## RBPJ (Recombination signal binding protein for immunoglobulin kappa J region), Equus caballus

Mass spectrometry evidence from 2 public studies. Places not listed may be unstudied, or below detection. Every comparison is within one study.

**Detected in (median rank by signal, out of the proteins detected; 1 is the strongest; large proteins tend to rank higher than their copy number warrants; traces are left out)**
• articular cartilage | no. 1700 of 3000 (1 study)
• superficial digital flexor tendon | no. 2700 of 4600 (1 study)
• deep digital flexor tendon | no. 2700 of 3900 (1 study)